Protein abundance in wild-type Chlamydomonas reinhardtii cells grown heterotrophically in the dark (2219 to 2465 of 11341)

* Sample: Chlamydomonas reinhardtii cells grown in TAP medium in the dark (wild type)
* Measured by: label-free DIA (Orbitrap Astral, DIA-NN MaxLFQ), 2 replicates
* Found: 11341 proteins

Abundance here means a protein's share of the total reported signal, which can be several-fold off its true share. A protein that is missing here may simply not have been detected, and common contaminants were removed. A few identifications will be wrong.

Gene	Protein	Amount (ppm)
CHLRE_14g613550v5	Uncharacterized protein	42
CHLRE_07g313302v5	DNA-directed RNA polymerases I and III subunit RPAC1	42
CHLRE_02g096200v5	Protein MEMO1	42
CHLRE_13g565650v5	Uncharacterized protein	42
CHLRE_02g096100v5	Carbohydrate binding module family 25 domain-containing protein	42
Cre09.g395950_4532.1.p		42
CHLRE_06g278261v5	Uncharacterized protein	42
CHLRE_12g487100v5	methionine--tRNA ligase	42
CHLRE_12g510850v5	Uncharacterized protein	42
CHLRE_17g744897v5	Uncharacterized protein	42
CHLRE_08g379950v5	Fe2OG dioxygenase domain-containing protein	42
CHLRE_13g575900v5	SERRATE/Ars2 C-terminal domain-containing protein	42
CHLRE_02g086300v5	Uncharacterized protein	42
CHLRE_03g151000v5	Uncharacterized protein	42
CHLRE_03g207825v5	Translation initiation factor eIF2B subunit gamma	42
CHLRE_13g569250v5	Uncharacterized protein	42
CHLRE_16g688302v5	Uncharacterized protein	42
CHLRE_15g641600v5	DUF2237 domain-containing protein	42
CHLRE_01g057061v5	Uncharacterized protein	42
CHLRE_08g364450v5	Uncharacterized protein	42
CHLRE_05g246950v5	Uncharacterized protein	42
CHLRE_01g039750v5	Peptide deformylase	41
CHLRE_06g293700v5	Large ribosomal subunit protein bL12 C-terminal domain-containing protein	41
CHLRE_03g180850v5	Protein transport protein SEC23	41
CHLRE_09g396500v5	Sucrose phosphatase-like domain-containing protein	41
CHLRE_03g159950v5	Uncharacterized protein	41
CHLRE_09g386743v5	Uncharacterized protein	41
CHLRE_11g467531v5	Flagellar associated protein	41
CHLRE_17g740100v5	phytol kinase	41
CHLRE_16g685573v5	Uncharacterized protein	41
CHLRE_01g049550v5	RanBD1 domain-containing protein	41
CHLRE_13g591400v5	pantothenate kinase	41
CHLRE_13g568200v5	Nucleotide-diphospho-sugar transferase domain-containing protein	41
CHLRE_03g196350v5	YchJ-like middle NTF2-like domain-containing protein	41
CHLRE_09g390986v5	Aminoacyl-transfer RNA synthetases class-II family profile domain-containing protein	41
CHLRE_10g420900v5	DEAD-box ATP-dependent RNA helicase 28	41
CHLRE_14g620350v5	3,4-dihydroxy-2-butanone-4-phosphate synthase	41
CHLRE_09g387949v5	Uncharacterized protein	41
CHLRE_03g186150v5	Optic atrophy 3 protein	41
CHLRE_16g666550v5	Uncharacterized protein	41
CHLRE_17g724850v5	Glutamate-rich WD repeat-containing protein 1	41
CHLRE_12g518900v5	NADP-dependent oxidoreductase domain-containing protein	41
CHLRE_11g477800v5	Histone deacetylase domain-containing protein	41
CHLRE_08g367600v5	Cysteine synthase	41
CHLRE_01g025250v5	riboflavin kinase	41
CHLRE_09g416850v5	Rhodanese domain-containing protein	41
CHLRE_03g150200v5	Uncharacterized protein	41
CHLRE_10g426400v5	Thioredoxin domain-containing protein	41
CHLRE_12g536600v5	Flagellar associated protein	41
CHLRE_17g712000v5	Uncharacterized protein	40
CHLRE_06g300750v5	Intron-binding protein aquarius	40
CHLRE_04g217933v5	Uncharacterized protein	40
CHLRE_10g454734v5	Chlorophyll a-b binding protein, chloroplastic	40
CHLRE_01g001600v5	BTB domain-containing protein	40
CHLRE_12g494100v5	Uncharacterized protein	40
dnaaf10	Dynein axonemal assembly factor 10	40
CHLRE_10g434400v5	PF6 protein	40
IFT74	Intraflagellar transport protein 74	40
CHLRE_02g111300v5	HNH nuclease domain-containing protein	40
CHLRE_04g221050v5	Protein ENHANCED DISEASE RESISTANCE 2 C-terminal domain-containing protein	40
CHLRE_03g186000v5	MEKHLA domain-containing protein	40
CHLRE_08g367350v5	SET domain-containing protein	40
CHLRE_09g404400v5	Histone deacetylase complex subunit SAP18	40
CHLRE_11g477625v5	magnesium chelatase	40
CHLRE_03g164101v5	Sm domain-containing protein	40
CHLRE_03g181250v5	NAD(P)-binding domain-containing protein	40
CHLRE_17g734644v5	Squalene monooxygenase	40
CHLRE_01g024150v5	Uncharacterized protein	40
CHLRE_02g102800v5	DNA-directed RNA polymerases I, II, and III subunit RPABC3	40
CHLRE_06g278097v5	Uncharacterized protein	40
Cre06.g800716_4532.1.p		40
Q39579	Dynein 11 kDa light chain, flagellar outer arm	40
CHLRE_07g346350v5	CRAL-TRIO domain-containing protein	40
CHLRE_17g717750v5	Uncharacterized protein	40
CHLRE_16g672050v5	NAD(P)-binding domain-containing protein	40
CHLRE_01g030950v5	EKC/KEOPS complex subunit CGI121	40
CHLRE_12g540200v5	RNA helicase	40
CHLRE_02g118300v5	RNA helicase	40
CHLRE_03g143967v5	Uncharacterized protein	40
CHLRE_04g219250v5	Osm-6-like protein	40
CHLRE_03g197750v5	Glutathione peroxidase	40
CHLRE_12g511050v5	Uncharacterized protein	40
CHLRE_17g745097v5	FAS1 domain-containing protein	40
CHLRE_12g542850v5	Acireductone dioxygenase	40
CHLRE_12g520450v5	ShKT domain-containing protein	39
CHLRE_14g618450v5	Peroxin-3	39
CHLRE_09g410050v5	Sodium/potassium exporting P-type ATPase 1	39
CHLRE_10g447950v5	Uncharacterized protein	39
CHLRE_10g435550v5	Deoxyhypusine hydroxylase	39
CHLRE_13g576760v5	Uncharacterized protein	39
Cre07.g800795_4532.1.p		39
CHLRE_12g554600v5	Uncharacterized protein	39
CHLRE_06g278400v5	Uncharacterized protein	39
Cre12.g539000_4532.1.p		39
CHLRE_09g398067v5	peptidylprolyl isomerase	39
CHLRE_02g110250v5	J domain-containing protein	39
CHLRE_16g684650v5	Uncharacterized protein	39
CHLRE_17g705500v5	Pherophorin domain-containing protein	39
CHLRE_08g375550v5	Methyltransferase type 11 domain-containing protein	39
CHLRE_09g405550v5	Mitochondrial import inner membrane translocase subunit Tim21	39
CHLRE_03g146447v5	Uncharacterized protein	39
CHLRE_12g488350v5	Carotenoid oxygenase	39
CHLRE_12g544700v5	PUM-HD domain-containing protein	39
CHLRE_12g531450v5	Hydroxyproline O-arabinosyltransferase-like domain-containing protein	39
CHLRE_14g611850v5	Transmembrane 9 superfamily member	39
CHLRE_02g113100v5	Mitochondrial pyruvate carrier	39
Q39618	SF-assemblin	39
CHLRE_16g679750v5	Dienelactone hydrolase domain-containing protein	39
CHLRE_05g243451v5	Maf-like protein	39
CHLRE_07g337300v5	Protein kinase domain-containing protein	39
Cre04.g800432_4532.1.p		39
CHLRE_09g393728v5	SET domain-containing protein	39
Cre06.g252700_4532.1.p		39
CHLRE_24g755447v5	Cwf15/Cwc15 cell cycle control protein	39
CHLRE_01g063997v5	LsmAD domain-containing protein	39
CHLRE_12g553100v5	Enhancer of mRNA-decapping protein 4 C-terminal domain-containing protein	39
CHLRE_09g405750v5	Carbonic anhydrase	39
CHLRE_03g192550v5	DNA repair protein RAD50	39
Cre06.g284200_4532.1.p		39
CHLRE_17g731300v5	GDT1 family protein	39
CHLRE_06g310000v5	Clathrin/coatomer adaptor adaptin-like N-terminal domain-containing protein	39
CHLRE_04g213905v5	RRM domain-containing protein	38
CHLRE_01g049132v5	ADP-ribosyl cyclase/cyclic ADP-ribose hydrolase	38
CHLRE_12g504150v5	Scaffold protein Nfu/NifU N-terminal domain-containing protein	38
CHLRE_17g746547v5	BZIP domain-containing protein	38
CHLRE_01g028550v5	OTU domain-containing protein	38
CHLRE_12g536500v5	Uncharacterized protein	38
CHLRE_01g036400v5	Uncharacterized protein	38
CHLRE_12g546700v5	RRM domain-containing protein	38
CHLRE_12g541250v5	Uncharacterized protein	38
CHLRE_07g334900v5	Methyl-accepting transducer domain-containing protein	38
CHLRE_06g274500v5	RRM domain-containing protein	38
CHLRE_01g034950v5	ABC transporter domain-containing protein	38
CHLRE_14g618050v5	Plastid lipid-associated protein/fibrillin conserved domain-containing protein	38
CHLRE_12g508350v5	Uncharacterized protein	38
CHLRE_01g011100v5	Terpene cyclase/mutase family member	38
CHLRE_12g546500v5	Cytochrome b561 domain-containing protein	38
CHLRE_03g198150v5	Uncharacterized protein	38
CHLRE_12g549450v5	Fumarylacetoacetase-like C-terminal domain-containing protein	38
CHLRE_16g664750v5	Uncharacterized protein	38
CHLRE_12g500450v5	Uncharacterized protein	38
CHLRE_04g228450v5	Integral membrane protein	38
CHLRE_02g147650v5	Mannose-6-phosphate isomerase	38
CHLRE_04g232602v5	Thioredoxin domain-containing protein	38
CHLRE_08g372850v5	Zinc finger ZPR1-type domain-containing protein	38
CHLRE_02g098800v5	Endoplasmic reticulum resident protein 29 C-terminal domain-containing protein	38
CHLRE_03g190150v5	Uncharacterized protein	38
CHLRE_17g717100v5	Protein kinase domain-containing protein	38
CHLRE_10g458900v5	SRCR domain-containing protein	38
CHLRE_05g232751v5	Major facilitator superfamily (MFS) profile domain-containing protein	38
CHLRE_12g529600v5	DNA-directed RNA polymerase subunit	38
CHLRE_12g527050v5	CRAL-TRIO domain-containing protein	38
CHLRE_02g084750v5	RRM domain-containing protein	38
CHLRE_03g153700v5	Uncharacterized protein	38
CHLRE_12g521350v5	Uncharacterized protein	38
CHLRE_03g199300v5	Activator of Hsp90 ATPase AHSA1-like N-terminal domain-containing protein	38
CHLRE_08g382150v5	Uncharacterized protein	38
CHLRE_12g537050v5	Uncharacterized protein	38
CHLRE_06g282150v5	molybdopterin molybdotransferase	38
CHLRE_10g417950v5	Ribosome biogenesis protein BOP1 homolog	38
CHLRE_04g226050v5	Sulfatase N-terminal domain-containing protein	37
CHLRE_03g204950v5	SAP domain-containing protein	37
CHLRE_03g206800v5	Major facilitator superfamily (MFS) profile domain-containing protein	37
CHLRE_16g678213v5	Palmitoyl-protein thioesterase 1	37
CHLRE_01g014950v5	Uncharacterized protein	37
RSP2	Flagellar radial spoke protein 2	37
CHLRE_06g259600v5	Uncharacterized protein	37
CHLRE_03g149800v5	TOG domain-containing protein	37
CHLRE_09g404900v5	Uncharacterized protein	37
CHLRE_05g238200v5	Uncharacterized protein	37
CHLRE_03g195200v5	Uncharacterized protein	37
Cre12.g507558_4532.1.p		37
CHLRE_09g403050v5	Uncharacterized protein	37
CHLRE_07g328400v5	RNA binding protein	37
CHLRE_10g436650v5	Uncharacterized protein	37
CHLRE_09g386700v5	Kinesin-like protein	37
CHLRE_03g202400v5	Mitochondrial carrier protein	37
CHLRE_10g437450v5	Heterogeneous nuclear ribonucleoprotein Q acidic domain-containing protein	37
CHLRE_02g144100v5	Uncharacterized protein	37
CHLRE_05g241000v5	DUF2322 family protein	37
CHLRE_03g204300v5	Protein kinase domain-containing protein	37
CHLRE_16g657650v5	Uncharacterized protein	37
CHLRE_07g315100v5	Thioredoxin domain-containing protein	37
CHLRE_03g164900v5	Protein kinase domain-containing protein	37
CHLRE_13g590300v5	CYTH domain-containing protein	37
CHLRE_16g649650v5	UspA domain-containing protein	37
CHLRE_11g467524v5	Uridine diphosphate glucose pyrophosphatase NUDT14	37
CHLRE_09g397150v5	Uncharacterized protein	37
CHLRE_13g563006v5	Uncharacterized protein	37
CHLRE_10g464600v5	EF-hand domain-containing protein	37
CHLRE_06g257850v5	Protein phosphatase	37
CHLRE_03g176651v5	MPN domain-containing protein	37
CreCp.g802284_4532.1.p		37
CHLRE_10g422550v5	Uncharacterized protein	37
CHLRE_16g685900v5	type I protein arginine methyltransferase	37
CHLRE_11g467575v5	Clp R domain-containing protein	37
CHLRE_14g627900v5	Splicing factor subunit	37
CHLRE_12g537550v5	Uncharacterized protein	37
CHLRE_12g531100v5	proteasome endopeptidase complex	37
CHLRE_06g282900v5	Uncharacterized protein	37
CHLRE_04g229948v5	tRNA-dihydrouridine(47) synthase [NAD(P)(+)]	37
CHLRE_12g497850v5	Uncharacterized protein	37
CHLRE_10g456250v5	Uncharacterized protein	37
CHLRE_02g145231v5	Protein MAK16 homolog	37
CHLRE_09g395880v5	Uncharacterized protein	37
CHLRE_09g404650v5	Vacuolar protein sorting-associated protein 51 homolog	36
CHLRE_10g420100v5	J domain-containing protein	36
CHLRE_16g680944v5	CP-type G domain-containing protein	36
CHLRE_04g216902v5	Dynein assembly factor with WD repeat domains 1	36
CHLRE_03g200991v5	Protein BCCIP homolog	36
CHLRE_10g453900v5	peptidylprolyl isomerase	36
CHLRE_16g673281v5	Phytanoyl-CoA dioxygenase	36
CHLRE_09g395600v5	Uncharacterized protein	36
CHLRE_16g671750v5	Prefoldin subunit 4	36
CHLRE_06g303300v5	Peptidyl-prolyl cis-trans isomerase CYP38-like PsbQ-like domain-containing protein	36
CHLRE_06g278142v5	Uncharacterized protein	36
CHLRE_01g019850v5	AAA+ ATPase domain-containing protein	36
CHLRE_02g145050v5	GHMP kinase N-terminal domain-containing protein	36
CHLRE_11g467682v5	Serine hydrolase domain-containing protein	36
CHLRE_06g302750v5	Serine-threonine kinase receptor-associated protein	36
FLA10	Kinesin-like protein FLA10	36
CHLRE_02g091150v5	COP-II coat subunit	36
CHLRE_08g375900v5	Eukaryotic translation initiation factor 2A	36
CHLRE_16g687182v5	SAM domain-containing protein	36
CHLRE_16g657550v5	Uncharacterized protein	36
CHLRE_13g578100v5	Uncharacterized protein	36
CHLRE_16g694202v5	MYND-type domain-containing protein	36
CHLRE_14g614600v5	Uncharacterized protein	36
CHLRE_12g537000v5	Cupin 2 conserved barrel domain-containing protein	36
CHLRE_07g333950v5	SM/Sec1-family protein	36
CHLRE_12g558400v5	Queuine tRNA-ribosyltransferase catalytic subunit 1	36
CHLRE_12g529500v5	Putative rRNA methyltransferase	36
CHLRE_13g586050v5	Thioredoxin domain-containing protein	36
CHLRE_02g081200v5	GPN-loop GTPase 2	36
CHLRE_11g467740v5	Methyltransferase domain-containing protein	36
CHLRE_14g625550v5	Flagellar associated protein	36
CHLRE_07g347100v5	glucose-6-phosphate 1-epimerase	36
CHLRE_13g564400v5	Uncharacterized protein	36
CHLRE_12g554103v5	Uncharacterized protein	35
CHLRE_17g731800v5	Kazal-like domain-containing protein	35
CHLRE_12g536550v5	Uncharacterized protein	35
CHLRE_16g651500v5	Uncharacterized protein	35
CHLRE_01g035000v5	Uncharacterized protein	35
CHLRE_03g182800v5	alanine--glyoxylate transaminase	35
CHLRE_06g280050v5	Uncharacterized protein	35
Cre01.g023550_4532.1.p		35
ODA1	Outer dynein arm protein 1	35